# L2HGDH – L-2-hydroxyglutarate dehydrogenase, mitochondrial in Drosophila melanogaster

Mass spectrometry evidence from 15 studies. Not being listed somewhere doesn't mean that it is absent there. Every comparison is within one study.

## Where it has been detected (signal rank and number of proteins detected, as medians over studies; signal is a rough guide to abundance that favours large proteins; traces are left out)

- larva | #670 of 5100 (2 studies, 400 to 940)
- prepupa | #970 of 6900 (1 study)
- flight muscle | #570 of 2200 (1 study)
- head | #920 of 5300 (3 studies, 680 to 1300)
- whole body | #890 of 4300 (2 studies, 840 to 940)
- midgut | #640 of 1900 (2 studies, 560 to 710)
- female reproductive tract | #600 of 1700 (1 study)
- testis | #1700 of 5700 (1 study)
- S2R+ cells | #1900 of 4200 (1 study)

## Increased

- dissected guts of adult male Drosophila melanogaster; P. entomophila infection (16 h) vs uninfected: 1.5× (n=5)
- dissected guts of adult female Drosophila melanogaster; P. entomophila infection (16 h) vs uninfected: 1.7× (n=5)

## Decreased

- indirect flight muscles of adult Drosophila melanogaster; salm knockdown vs wild type: 1.6× (n=2)

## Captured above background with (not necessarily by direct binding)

- NeutrAvidin pull-downs of biotinylated proteins from fat body of Drosophila melanogaster larvae 6 h after wing imaginal disc ablation; Golgi Mgat2-TurboID vs cytosolic V5-TurboID labeling: 2× (n=3)
- NeutrAvidin pull-downs of biotinylated proteins from fat body of Drosophila melanogaster larvae 6 h after wing imaginal disc ablation; ER BirA*G3-ER vs cytosolic V5-TurboID labeling: 2.2× (n=3)
- NeutrAvidin pull-downs of biotinylated proteins from fat body of Drosophila melanogaster larvae 0 h after wing imaginal disc ablation; ER BirA*G3-ER vs cytosolic V5-TurboID labeling: 2.6× (n=3)

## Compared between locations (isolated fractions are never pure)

- Drosophila melanogaster; jump muscle vs flight muscle: 1.5× lower (n=2)